SHISA5 (Protein shisa-5) in Homo sapiens

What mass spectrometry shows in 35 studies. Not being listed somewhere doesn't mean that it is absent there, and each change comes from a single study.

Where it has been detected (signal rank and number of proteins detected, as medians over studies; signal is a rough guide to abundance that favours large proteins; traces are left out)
  urine [rank 67 of 1100 (11 studies, middle half 52 to 140)]
  amniotic fluid [rank 170 of 1800 (1 study)]
  semen [rank 190 of 720 (1 study)]
  aqueous humor [rank 230 of 780 (3 studies, 200 to 350)]
  cerebrospinal fluid [rank 330 of 1100 (8 studies, middle half 170 to 490)]
  vitreous humor [rank 270 of 600 (2 studies, 200 to 340)]
  hESC-derived organoids [rank 4600 of 7200 (1 study)]

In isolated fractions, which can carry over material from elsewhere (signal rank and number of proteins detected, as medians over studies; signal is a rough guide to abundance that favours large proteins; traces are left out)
  urine, light chain extract [rank 18 of 160 (1 study)]
  colorectal cancer organoids, culture medium [rank 390 of 3700 (1 study)]
  amniotic fluid, depleted of abundant proteins (Homo sapiens with Human cytomegalovirus) [rank 280 of 960 (1 study)]
  bone marrow mesenchymal stromal cells, culture medium [rank 500 of 1900 (1 study)]
  BxPC-3 cells, culture medium [rank 600 of 2600 (1 study)]
  iPSC-derived astrocytes, culture medium [rank 840 of 3100 (1 study)]

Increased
  high-abundance-protein-depleted serum from adult humans; COVID-19 patients vs healthy controls: 1.4× (n=7)
  newly synthesized secreted proteins in culture medium of patient-derived colon organoids; microsatellite stable colorectal cancer vs healthy colon: 110× (n=3)

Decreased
  amniotic fluid supernatant from human fetal pregnancies; myelomeningocele vs healthy fetuses: 1.7× (n=18)
  urine of adult people; CKD stage 5 vs CKD stage 1: 1.7× (n=9)